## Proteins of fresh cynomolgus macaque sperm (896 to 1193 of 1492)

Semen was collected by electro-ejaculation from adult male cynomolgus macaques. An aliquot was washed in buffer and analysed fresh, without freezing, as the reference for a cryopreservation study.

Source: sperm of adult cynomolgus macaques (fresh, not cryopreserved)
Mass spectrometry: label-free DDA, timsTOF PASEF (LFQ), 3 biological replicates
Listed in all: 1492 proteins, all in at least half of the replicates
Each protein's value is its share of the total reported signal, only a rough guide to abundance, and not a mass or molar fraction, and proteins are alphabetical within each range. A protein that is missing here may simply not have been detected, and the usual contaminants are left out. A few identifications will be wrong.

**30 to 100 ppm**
A0A2K5TJJ6 (Plasminogen)
A0A2K5TL59 (Granulins(predicted))
A0A2K5TM01 (HIT domain-containing protein)
A0A2K5TNH7 (Myosin light polypeptide 6 isoform 1(predicted))
A0A2K5TSV1 (cDNA FLJ56642(predicted))
A0A2K5TTU1 (Tubulin alpha chain)
A0A2K5TW74 (Aminotran_1_2 domain-containing protein)
A0A2K5TWJ8 (Chromosome 3 open reading frame 30(predicted))
A0A2K5TY19 (Haptoglobin isoform 2 preproprotein(predicted))
A0A2K5TYX6 (Serine/threonine-protein phosphatase 2A 56 kDa regulatory subunit)
A0A2K5U038 (Ig-like domain-containing protein)
A0A2K5U3D4 (Pribosyltran_N domain-containing protein)
A0A2K5U3Z6 (M20_dimer domain-containing protein)
A0A2K5U7K2 (Ubiquitin carboxyl-terminal hydrolase)
A0A2K5UFD7 (Haloacid dehalogenase-like hydrolase domain-containing protein 2(predicted))
A0A2K5UIQ1 (Testis cDNA clone: QtsA-12633(predicted))
A0A2K5UJJ3 (MICOS complex subunit)
A0A2K5UKN6 (Testicular Metalloprotease-like, Disintegrin-like, Cysteine-rich protein IVb (Fragment)(predicted))
A0A2K5UKQ8 (Alpha-carbonic anhydrase domain-containing protein)
A0A2K5UNZ2 (Serine/threonine-protein phosphatase)
A0A2K5UUQ6 (Tyrosine-protein phosphatase domain-containing protein)
A0A2K5V9T2 (ACAT2 isoform 1(predicted))
A0A2K5VA03 (AA_TRNA_LIGASE_II domain-containing protein)
A0A2K5VFV7 (LYPLA1 isoform 4(predicted))
A0A2K5VMP6 (ADP-ribosylation factor-like protein 4A(predicted))
A0A2K5VTS1 (SHSP domain-containing protein)
A0A2K5W4K0 (RAB28, member RAS oncogene family(predicted))
A0A2K5W9A7 (CS domain-containing protein)
A0A2K5WHN5 (Tropomyosin alpha-3 chain(predicted))
A0A2K5WIE3 (IGBP1 isoform 1(predicted))
A0A2K5WIH3 (Malic enzyme)
A0A2K5WLL1 (E2_bind domain-containing protein)
A0A2K5WY11 (Maestro heat-like repeat-containing protein family member 7(predicted))
A0A2K5WYG1 (Synaptosomal-associated protein)
A0A2K5X7C3 (NADH dehydrogenase [ubiquinone] 1 beta subcomplex subunit 11, mitochondrial isoform 2(predicted))
ABCA3 (ABCA3 isoform 1(predicted)) [A0A2K5V883]
ABCB8 (ATP binding cassette subfamily B member 8(predicted)) [A0A2K5TL14]
ABHD16A (Phosphatidylserine lipase ABHD16A) [Q4R8P0]
ABHD17B (Hydrolase_4 domain-containing protein) [A0A2K5U9K9]
ADCK5 (ABC1 domain-containing protein) [A0A2K5UXU3]
ADCY10 (Adenylate cyclase 10(predicted)) [A0A2K5V3Y6]
ADGRG2 (Adhesion G protein-coupled receptor G2(predicted)) [A0A2K5TTS6]
ADPRHL2 (ADPRHL2 isoform 1(predicted)) [G7NTI0]
AGPAT5 (PlsC domain-containing protein) [A0A2K5TMB4]
ALDH4A1 (Multifunctional fusion protein) [A0A2K5U6Q8]
ANKAR (ANK_REP_REGION domain-containing protein) [A0A2K5X7E2]
ANKRD28 (ANK_REP_REGION domain-containing protein) [A0A2K5TKF6]
ANPEP (Aminopeptidase) [A0A2K5UVR9]
AP1M1 (MHD domain-containing protein) [A0A2K5VBK5]
APEH (Peptidase_S9 domain-containing protein) [A0A2K5VH05]
ARF6 (ADP ribosylation factor 6) [A0A2K5TU48]
ARFGEF1 (SEC7 domain-containing protein) [A0A2K5URX1]
ARPC2 (Arp2/3 complex 34 kDa subunit) [A0A2K5UPF1]
ARSA (Sulfatase domain-containing protein) [A0A2K5WW81]
ATP2A2 (Calcium-transporting ATPase) [A0A2K5URW4]
ATP5ME (ATP synthase membrane subunit e) [A0A2K5WVK1]
ATP6V1E2 (ATPase H+ transporting V1 subunit E2(predicted)) [G7PM51]
ATP6V1G1 (V-type proton ATPase subunit G) [A0A2K5TSA6]
ATP7B (ATPase copper transporting beta(predicted)) [A0A2K5TUS4]
AZGP1 (Ig-like domain-containing protein) [A0A2K5TU41]
BAG5 (BCL2 associated athanogene 5(predicted)) [A0A2K5WSR8]
BASP1 (Brain acid soluble protein 1(predicted)) [A0A2K5UP10]
BOD1L2 (Biorientation of chromosomes in cell division 1 like 2(predicted)) [A0A2K5V4X7]
BPGM (Bisphosphoglycerate mutase) [Q4R6L7]
BPIFA3 (BPI1 domain-containing protein) [A0A2K5U184]
C1orf100 (C1orf100 isoform 2(predicted)) [G7NWL1]
C2orf88 (Chromosome 2 open reading frame 88(predicted)) [G7PL16]
C3 (Complement C3(predicted)) [A0A2K5VPN1]
C9orf116 (C9orf116 isoform 3(predicted)) [G8F5E5]
CAB39 (Putative conserved protein mo25 (Fragment)(predicted)) [G7PK94]
CABCOCO1 (Ciliary associated calcium binding coiled-coil 1(predicted)) [G7PDE7]
CAP1 (Adenylyl cyclase-associated protein 1) [Q4R4I6]
CAPG (Macrophage-capping protein(predicted)) [G7PMM0]
CAPZA1 (F-actin-capping protein subunit alpha-1) [Q4R959]
CAST (CAST isoform 18(predicted)) [A0A2K5V7X1]
CATIP (Ciliogenesis associated TTC17 interacting protein(predicted)) [A0A2K5WRT5]
CATSPER4 (Ion_trans domain-containing protein) [A0A2K5WIH0]
CATSPERB (Cation channel sperm associated auxiliary subunit beta) [A0A2K5V7H1]
CATSPERE (Catsper channel auxiliary subunit epsilon(predicted)) [A0A2K5V8Y0]
CCDC146 (Coiled-coil domain containing 146(predicted)) [G7P1Y1]
CCDC166 (DUF4515 domain-containing protein) [A0A2K5WF39]
CCDC180 (Coiled-coil domain containing 180(predicted)) [A0A2K5V4X2]
CCDC189 (Coiled-coil domain containing 189(predicted)) [A0A2K5V9Z0]
CCDC83 (Coiled-coil domain-containing protein 83) [Q95K40]
CD44 (Link domain-containing protein) [A0A2K5VJ79]
CD55 (Complement decay-accelerating factor isoform 2(predicted)) [A0A2K5X1V4]
CDC34 (Cell division cycle 34) [A0A2K5W7P8]
CDC37 (Hsp90 co-chaperone Cdc37(predicted)) [A0A2K5U2N4]
CETN1 (Caltractin isoform 2(predicted)) [G7PWG7]
CFAP100 (Cilia- and flagella-associated protein 100) [Q4R8V8]
CFAP206 (Cilia- and flagella-associated protein 206) [Q95JU3]
CFAP46 (Cilia and flagella associated protein 46(predicted)) [A0A2K5VQ94]
CFAP74 (CFAP74 isoform 1(predicted)) [A0A2K5X907]
CFAP97D1 (CFAP97 domain containing 1(predicted)) [G7PUY3]
CHKB (Choline kinase beta(predicted)) [A0A2K5VJ50]
CIAPIN1 (Methyltransf_11 domain-containing protein) [A0A2K5X645]
CLIC4 (Chloride intracellular channel protein) [A0A2K5WP59]
CLYBL (HpcH_HpaI domain-containing protein) [A0A2K5WTU3]
CMPK1 (UMP-CMP kinase) [A0A2K5VB30]
CNBD2 (Cyclic nucleotide-binding domain-containing protein 2) [Q95JR6]
CNP (2,3-cyclic-nucleotide 3-phosphodiesterase) [A0A2K5X8P9]
COA1 (Cytochrome c oxidase assembly factor 1 homolog(predicted)) [A0A2K5TJ74]
COPS4 (COP9 signalosome complex subunit 4) [Q4R5E6]
COX1 (Cytochrome c oxidase subunit 1) [C3W4Y7]
COX5A (Cytochrome c oxidase subunit 5A, mitochondrial(predicted)) [A0A2K5UN13]
CTSL (Cathepsin L1 preproprotein(predicted)) [A0A2K5VV68]
CYB5R3 (NADH-cytochrome b5 reductase 3) [Q60HG4]
DBT (Dihydrolipoamide acetyltransferase component of pyruvate dehydrogenase complex) [A0A2K5VT48]
DCTN4 (Dynactin subunit 4 isoform a(predicted)) [G7P8Q3]
DEFB116 (Beta-defensin) [A0A2K5UHC9]
DEFB128 (Beta-defensin 128) [A4H255]
DGKA (Diacylglycerol kinase) [A0A2K5WQK9]
DGUOK (dNK domain-containing protein) [G7PMI3]
DHODH (Dihydroorotate dehydrogenase (quinone), mitochondrial) [A0A2K5VJ70]
DLEC1 (DLEC1, cilia and flagella associated protein(predicted)) [A0A2K5VIB4]
DNAL4 (Dynein light chain) [G7PFK1]
DNHD1 (Dynein heavy chain domain 1(predicted)) [A0A2K5X0T8]
DOHH (Deoxyhypusine hydroxylase) [A0A2K5V0Y0]
DPP3 (Dipeptidyl peptidase 3) [A0A2K5WP36]
DRC1 (Dynein regulatory complex protein 1) [Q95JM8]
DTYMK (Thymidylate_kin domain-containing protein) [A0A2K5TJ98]
DYNLT1 (Dynein light chain Tctex-type 1(predicted)) [A0A2K5V8A7]
ECPAS (Vac14_Fab1_bd domain-containing protein) [A0A2K5VYR4]
EEF1D (Elongation factor 1-delta) [Q4R3D4]
EFR3A (EFR3 homolog A(predicted)) [A0A2K5WWZ4]
EIF3A (Eukaryotic translation initiation factor 3 subunit A) [A0A2K5V0T8]
EIF3C (Eukaryotic translation initiation factor 3 subunit C) [G7Q0U3]
EIF3M (Eukaryotic translation initiation factor 3 subunit M) [A0A2K5TRB4]
EIF4A1 (Eukaryotic initiation factor 4A-I) [Q4R8K5]
EML4 (Echinoderm microtubule-associated protein-like 4 isoform b(predicted)) [A0A2K5VE68]
FAF1 (UBX domain-containing protein) [A0A2K5UXI3]
FAHD1 (Fumarylacetoacetate hydrolase domain containing 1) [A0A2K5W4I2]
FAM185A (DUF4097 domain-containing protein) [A0A2K5TK51]
FAM221B (Family with sequence similarity 221 member B(predicted)) [G7PRZ1]
FAM228B (FAM228B isoform 3 (Fragment)(predicted)) [A0A2K5UVE0]
FAM3D (ILEI domain-containing protein) [A0A2K5ULF3]
FBXW10 (WD_REPEATS_REGION domain-containing protein) [A0A2K5X5U2]
FBXW9 (FBXW9 isoform 1(predicted)) [A0A2K5VAD8]
FECH (Ferrochelatase) [A0A2K5UH67]
FER (Tyrosine-protein kinase) [A0A2K5W0H6]
FLAD1 (FAD synthase) [G7NUJ8]
FLNA (FLNA isoform 9(predicted)) [A0A2K5VC31]
FSCN3 (Fascin) [A0A2K5W420]
FUT8 (Alpha-(1,6)-fucosyltransferase) [A0A2K5TRW1]
G6PD (Glucose-6-phosphate 1-dehydrogenase) [A0A2K5VEE8]
G7NUV8 (MYND-type domain-containing protein)
G7NWF3 (Macaca fascicularis brain cDNA clone: QbsB-10922, similar to human cysteine and glycine-rich protein 1 (CSRP1), mRNA, RefSeq: NM_004078.1)
G7P8Q6 (Annexin)
G7PCD8 (Defensin, beta 130(predicted))
G7PCD9 (Beta-defensin)
G7PP03 (Macaca fascicularis brain cDNA clone: QflA-18631, similar to human small nuclease (DKFZP566E144), mRNA, RefSeq: NM_015523.1)
G7PRU4 (Thioredoxin domain-containing protein)
G7PZT7 (Glycine cleavage system H protein)
GANAB (Neutral alpha-glucosidase AB) [Q4R4N7]
GARIN6 (Golgi-associated RAB2 interactor protein 6) [Q4R323]
GARS (Glycyl-tRNA synthetase(predicted)) [A0A2K5WPU7]
GBA2 (Non-lysosomal glucosylceramidase) [G7PRZ7]
GBP1 (GB1/RHD3-type G domain-containing protein) [A0A2K5WYP0]
GDPD4 (Glycerophosphodiester phosphodiesterase domain-containing protein 4) [Q95JR7]
GET4 (Golgi to ER traffic protein 4 homolog(predicted)) [A0A2K5U286]
GLIPR1L2 (SCP domain-containing protein) [A0A2K5WD44]
GLOD4 (Glyoxalase domain-containing protein 4(predicted)) [A0A2K5V226]
GOLM1 (Golgi membrane protein 1(predicted)) [A0A2K5VI53]
GPX1 (Glutathione peroxidase) [A0A2K5VB66]
GRK3 (G protein-coupled receptor kinase) [A0A2K5VYG7]
GSK3B (Protein kinase domain-containing protein) [A0A2K5U1V1]
GSTM1 (Glutathione S-transferase Mu 1) [Q9TSM5]
HDAC11 (Histone deacetylase 11) [Q9GKU5]
HINT2 (HIT domain-containing protein) [A0A2K5TRF6]
HMGCL (Hydroxymethylglutaryl-CoA lyase, mitochondrial) [Q8HXZ6]
HSPBP1 (Hsp70-binding protein 1) [Q4R588]
HVCN1 (Voltage-gated hydrogen channel 1 isoform 1(predicted)) [A0A2K5VVC4]
I7GH16 (Macaca fascicularis brain cDNA clone: QbsB-10529, similar to human quinoid dihydropteridine reductase (QDPR), mRNA, RefSeq: NM_000320.1)
INPP5B (Rho-GAP domain-containing protein) [A0A2K5WGE5]
IQCA1 (ATPase_AAA_core domain-containing protein) [A0A2K5WSQ9]
IQCD (Dynein regulatory complex protein 10) [Q4R8Y5]
IZUMO2 (IZUMO family member 2(predicted)) [A0A2K5UDM8]
KPNA4 (Importin subunit alpha) [A0A2K5WX73]
KPNB1 (Importin N-terminal domain-containing protein) [A0A2K5UPD5]
LDHB (L-lactate dehydrogenase B chain) [Q4R5B6]
LGALS3BP (SRCR domain-containing protein) [A0A2K5UU17]
LRGUK (Guanylate kinase-like domain-containing protein) [A0A2K5X0W7]
LRP2BP (LRP2-binding protein) [Q4R3N2]
LRRC34 (LRRC34 isoform 2(predicted)) [A0A2K5U0Q4]
LRRC74A (Leucine rich repeat containing 74A(predicted)) [G7PB22]
LRRIQ4 (LRRIQ4 isoform 1(predicted)) [G7NZG1]
LYRM7 (LYR motif containing 7(predicted)) [A0A2K5V8X1]
LYZ (Lysozyme) [A0A2K5U5X8]
MACROD1 (Macro domain-containing protein) [A0A2K5UAE5]
MAGEB18 (Melanoma-associated antigen B18) [Q4R998]
MDH1B (MDH1B isoform 1(predicted)) [A0A2K5VAL2]
MME (Membrane metalloendopeptidase(predicted)) [G7NZK8]
MORN3 (MORN repeat-containing protein 3) [Q4R842]
MRRF (RRF domain-containing protein) [A0A2K5VLD5]
MSTO1 (Protein misato homolog 1) [Q4R681]
MTX2 (MTX2 isoform 4(predicted)) [A0A2K5UL03]
MYCBPAP (MYCBPAP isoform 5 (Fragment)(predicted)) [A0A2K5VST2]
MYO6 (Myosin VI(predicted)) [A0A2K5WU41]
NADK2 (NAD kinase 2, mitochondrial) [A0A2K5WXJ1]
NAGK (N-acetylglucosamine kinase) [A0A2K5VGG5]
NAMPT (Nicotinamide phosphoribosyltransferase) [A0A2K5ULQ4]
NANS (AFP-like domain-containing protein) [A0A2K5UPA4]
NAXD (ATP-dependent (S)-NAD(P)H-hydrate dehydratase) [A0A2K5UW57]
NDUFB4 (NADH:ubiquinone oxidoreductase subunit B4(predicted)) [A0A2K5U416]
NDUFB7 (NADH-ubiquinone oxidoreductase B18 subunit(predicted)) [G7PZM0]
NGLY1 (Peptide-N(4)-(N-acetyl-beta-glucosaminyl)asparagine amidase) [Q4R6F3]
NHERF1 (Na(+)/H(+) exchange regulatory cofactor NHE-RF1) [Q4R6G4]
NQO2 (Flavodoxin_2 domain-containing protein) [A0A2K5VBH6]
NT5C (5(3)-deoxyribonucleotidase, cytosolic type(predicted)) [A0A2K5UND5]
NUDT15 (Nudix hydrolase domain-containing protein) [A0A2K5VY64]
NUDT5 (Nudix hydrolase domain-containing protein) [A0A2K5TKA0]
NUP205 (Nuclear pore complex protein Nup205(predicted)) [A0A2K5WJ83]
NUP210 (BIG2 domain-containing protein) [A0A2K5VMY5]
NUP35 (Nucleoporin NUP53) [A0A2K5UAK7]
NUP58 (Nucleoporin 58(predicted)) [A0A2K5W1M4]
OCIAD1 (OCIA domain-containing protein) [A0A2K5VJ27]
OPA1 (Dynamin-type G domain-containing protein) [A0A2K5TJA2]
OXSR1 (Protein kinase domain-containing protein) [G7NYK6]
P21767 (Hemoglobin subunit alpha-A/Q/R/T)
P4HB (Protein disulfide-isomerase) [A0A2K5WNV6]
PATE2 (Prostate and testis expressed 2(predicted)) [A0A2K5W7V6]
PCK2 (Phosphoenolpyruvate carboxykinase 2, mitochondrial(predicted)) [A0A2K5W9I5]
PDCL2 (Phosducin domain-containing protein) [A0A2K5U7V0]
PDE1A (Phosphodiesterase) [A0A2K5WGI0]
PDIA4 (Protein disulfide-isomerase A4) [A0A2K5WKB0]
PDIA6 (Protein disulfide isomerase family A member 6(predicted)) [A0A2K5X5Z3]
PDXP (Galectin) [A0A2K5W448]
PFAS (Glutamine amidotransferase type-1 domain-containing protein) [A0A2K5U000]
PGM1 (Phosphoglucomutase-1) [Q4R5E4]
PLA2G4D (Phospholipase A2) [A0A2K5WD85]
PLCD4 (1-phosphatidylinositol 4,5-bisphosphate phosphodiesterase delta-4) [Q4R6L3]
PMIS2 (PMIS2, transmembrane protein) [A0A2K5WS08]
PMPCA (Mitochondrial-processing peptidase subunit alpha(predicted)) [A0A2K5TWC6]
POLDIP2 (ApaG domain-containing protein) [A0A2K5V7H5]
PPP4R1 (WRNPLPNID domain-containing protein) [A0A2K5WPV5]
PPP6R1 (Serine/threonine-protein phosphatase 6 regulatory subunit 1(predicted)) [A0A2K5TWW4]
PREP (Prolyl endopeptidase(predicted)) [A0A2K5WM70]
PRNP (Major prion protein) [P67992]
PROM1 (Prominin-like protein 1 (Fragment)(predicted)) [A0A2K5VIM1]
PRSS37 (Probable inactive serine protease 37) [Q4R7Y7]
PSMB2 (Proteasome subunit beta) [G7NTH2]
PSMD7 (MPN domain-containing protein) [A0A2K5WPJ1]
RAB5C (RAB5C, member RAS oncogene family(predicted)) [G7PUU3]
RAE1 (mRNA export factor) [Q4R6D2]
RALGAPA1 (Rap-GAP domain-containing protein) [A0A2K5VKV2]
RAN (GTP-binding nuclear protein Ran) [Q4R4M9]
RANGRF (Ran guanine nucleotide release factor isoform A(predicted)) [A0A2K5VHA4]
RELCH (LisH domain-containing protein) [G7PWW7]
RNH1 (Ribonuclease/angiogenin inhibitor 1(predicted)) [A0A2K5VAH7]
RPIA (Ribose 5-phosphate isomerase A(predicted)) [A0A2K5USK7]
RSPH3 (Radial spoke head protein 3 homolog (Fragment)(predicted)) [A0A2K5VVT9]
RUVBL1 (RuvB-like helicase) [A0A2K5W9L0]
SATL1 (N-acetyltransferase domain-containing protein) [A0A2K5VY10]
SAXO5 (Testis expressed 45(predicted)) [A0A2K5TV76]
SCAMP2 (Secretory carrier-associated membrane protein) [A0A2K5TS49]
SERPINA3 (SERPIN domain-containing protein) [A0A2K5VSD9]
SH3GLB1 (Endophilin-B1 isoform 1(predicted)) [A0A2K5VM88]
SLC25A13 (Electrogenic aspartate/glutamate antiporter SLC25A13, mitochondrial) [Q8HXW2]
SLC25A15 (Solute carrier family 25 member 15(predicted)) [G7PW31]
SLC6A16 (Transporter(predicted)) [G7PY67]
SMPD4 (Sphingomyelin phosphodiesterase 4) [A0A2K5VEU6]
SORT1 (Sortilin) [A0A2K5VHG2]
SPEM3 (Spem1 domain-containing protein) [A0A2K5X022]
SPR (Sepiapterin reductase(predicted)) [G7PMG9]
STK11 (Protein kinase domain-containing protein) [A0A2K5VHS2]
STOM (PHB domain-containing protein) [A0A2K5WET9]
STOML2 (PHB domain-containing protein) [A0A2K5X1W1]
STPG3 (STPG3 isoform 2(predicted)) [A0A2K5U508]
STPG4 (Sperm-tail PG-rich repeat containing 4(predicted)) [A0A2K5ULU5]
STRADA (STE20-related kinase adapter protein alpha) [Q4R6X5]
STX12 (t-SNARE coiled-coil homology domain-containing protein) [A0A2K5WB86]
SUGT1 (Suppressor of G2 allele of SKP1 homolog isoform SGT1A(predicted)) [A0A2K5VAP2]
SUPV3L1 (Helicase C-terminal domain-containing protein) [A0A2K5WAQ1]
TCTE1 (Dynein regulatory complex subunit 5) [Q4R642]
TEX33 (Testis expressed 33(predicted)) [A0A2K5WJ34]
TEX48 (Testis expressed 48) [A0A2K5U4Z5]
THEM4 (4HBT domain-containing protein) [A0A2K5V0H5]
THTPA (Thiamine-triphosphatase) [Q9BGW0]
TMEM209 (Transmembrane protein 209(predicted)) [A0A2K5WRV2]
TMEM65 (Transmembrane protein 65(predicted)) [A0A2K5VID0]
TMEM70 (Transmembrane protein 70, mitochondrial(predicted)) [A0A2K5X759]
TOM1L1 (TOM1-like protein 1(predicted)) [G7PUC6]
TOMM22 (Mitochondrial import receptor subunit TOM22 homolog) [Q4R3C7]
TOMM40 (Mitochondrial import receptor subunit TOM40 homolog(predicted)) [A0A2K5TZM0]
TRIM28 (TRIM28 isoform 3(predicted)) [A0A2K5WS04]
TRIM69 (Tripartite motif containing 69(predicted)) [A0A2K5X0Q5]
TSFM (Elongation factor Ts, mitochondrial) [A0A2K5U4N6]
TSNAXIP1 (TSNAXIP1_N domain-containing protein) [G7Q1E7]
TTLL12 (Tubulin--tyrosine ligase-like protein 12(predicted)) [A0A2K5WW72]
UAP1 (UDP-N-acetylglucosamine pyrophosphorylase 1(predicted)) [A0A2K5W145]
UBAC1 (Ubiquitin-associated domain-containing protein 1(predicted)) [A0A2K5W3M4]
UBE3A (Ubiquitin-protein ligase E3A) [A0A2K5TLG4]
USP11 (Ubiquitin carboxyl-terminal hydrolase) [A0A2K5VJA3]
VNN1 (CN hydrolase domain-containing protein) [A0A2K5VL90]
WDR1 (WD_REPEATS_REGION domain-containing protein) [A0A2K5W8F0]
WDR77 (WD_REPEATS_REGION domain-containing protein) [A0A2K5UNK4]
YOD1 (OTU domain-containing protein) [A0A2K5UQS7]
YWHAQ (14_3_3 domain-containing protein) [A0A2K5UCB5]